== PRP4 – U4/U6 small nuclear ribonucleoprotein PRP4, Saccharomyces cerevisiae [P20053] ==

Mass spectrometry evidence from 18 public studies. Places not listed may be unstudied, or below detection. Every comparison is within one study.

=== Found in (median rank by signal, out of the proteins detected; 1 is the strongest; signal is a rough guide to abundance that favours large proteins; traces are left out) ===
- cultured cells; #2400 of 4100 (15 studies, middle half 2100 to 2700)

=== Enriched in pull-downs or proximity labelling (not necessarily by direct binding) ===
- TAP-tag purifications from Saccharomyces cerevisiae cells vs total protein extract of Saccharomyces cerevisiae cells; Lsm7-TAP pull-down vs total extract: quantified only in Lsm7 pull-down (n=3)
- anti-FLAG pull-downs from Saccharomyces cerevisiae cells; FLAG-tagged Jlp2 pull-down vs HA-tagged Jlp2 control: 5.6× (n=4)

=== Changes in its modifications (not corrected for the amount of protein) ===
- T20 phosphorylation (P20053): Saccharomyces cerevisiae wild-type cells grown in synthetic dextrose complete medium; nitrogen starvation vs exponential growth, wild type: 2× lower (n=6)